**Homo sapiens ERP27 (Endoplasmic reticulum resident protein 27)**

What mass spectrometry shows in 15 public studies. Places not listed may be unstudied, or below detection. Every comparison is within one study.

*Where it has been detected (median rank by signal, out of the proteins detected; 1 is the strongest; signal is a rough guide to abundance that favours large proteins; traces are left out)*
- pancreas  no. 190 of 2600 (4 studies, 150 to 1200)
- exocrine pancreas parenchyma  no. 190 of 2500 (1 study)
- exocrine pancreas  no. 330 of 5800 (2 studies, 170 to 480)
- pancreatic stroma  no. 1500 of 5300 (1 study)
- pancreatic tumor  no. 2100 of 8200 (2 studies, 1100 to 3200)
- pancreatic islets  no. 2200 of 4700 (3 studies, 620 to 2600)
- pancreatic duct-like organoids  no. 2800 of 4200 (1 study)
- HepG2 cells  no. 4400 of 7000 (2 studies, 3600 to 5200)

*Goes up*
- day 59 duct-like organoids vs day 13 pancreatic progenitors, in pancreatic cells differentiated in vitro from human embryonic stem cell line HUES8: 4.2× (n=3)

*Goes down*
- neoplastic parenchyma vs histologically healthy acinar parenchyma, in microdissected parenchymal regions of pancreas from pancreatic ductal adenocarcinoma patients: 36× (n=9)
- acinar cell carcinoma vs normal, in formalin-fixed paraffin-embedded pancreas tissue from people: 5.5× (n=9)
- pancreatoblastoma vs normal, in formalin-fixed paraffin-embedded pancreas tissue from people: 12× (n=9)

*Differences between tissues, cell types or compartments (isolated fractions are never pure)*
- islets vs exocrine tissue, non-pregnant, in Homo sapiens: 10× lower (n=6)